PEA15 15 kDa phosphoprotein enriched in astrocytes in Canis lupus [F1PIK5]

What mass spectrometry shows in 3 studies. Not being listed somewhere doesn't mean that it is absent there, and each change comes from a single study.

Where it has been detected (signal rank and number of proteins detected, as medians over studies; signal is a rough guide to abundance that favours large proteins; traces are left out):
- endothelial colony-forming cells; #760 of 7200 (1 study)
- mammary tumor; #690 of 2000 (1 study)
- SI-6 cells (Canis lupus familiaris with Influenza A virus); #930 of 1300 (1 study)